Sus scrofa LMO7 – LIM domain 7

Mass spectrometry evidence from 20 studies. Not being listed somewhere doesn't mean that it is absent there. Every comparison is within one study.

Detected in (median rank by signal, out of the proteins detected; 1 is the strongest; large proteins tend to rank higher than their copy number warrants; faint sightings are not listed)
  glomerulus | no. 130 of 1400 (1 study)
  anterior pituitary cells | no. 290 of 6400 (1 study)
  pancreatic ductal organoids | no. 670 of 8300 (1 study)
  lung lower lobe | no. 450 of 3200 (1 study)
  lung | no. 580 of 4600 (1 study)
  lung upper lobe | no. 500 of 2900 (1 study)
  skeletal muscle | no. 520 of 3000 (1 study)
  endometrium | no. 720 of 5100 (1 study)
  lung | no. 710 of 4200 (2 studies, 240 to 1200)
  heart left ventricle | no. 640 of 2400 (2 studies, 340 to 940)
  caudate nucleus | no. 980 of 5100 (1 study)
  stomach pylorus | no. 810 of 3000 (1 study)
  ileum | no. 890 of 3300 (1 study)
  duodenum | no. 960 of 3500 (1 study)
  jejunum | no. 960 of 3500 (1 study)
  stomach fundus | no. 880 of 2400 (1 study)
  longissimus dorsi muscle | no. 1300 of 5100 (1 study)
  heart | no. 930 of 2400 (1 study)
  distal colon | no. 1400 of 3200 (1 study)
  kidney | no. 1600 of 3300 (1 study)
  liver | no. 2400 of 5600 (1 study)
  cecum | no. 1900 of 3500 (1 study)
  cerebral cortex | no. 2500 of 4600 (1 study)
  pancreas | no. 3000 of 6500 (2 studies, 1600 to 4400)

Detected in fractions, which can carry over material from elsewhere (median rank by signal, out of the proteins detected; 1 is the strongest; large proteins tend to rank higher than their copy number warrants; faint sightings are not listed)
  heart, extracellular matrix | no. 150 of 530 (1 study)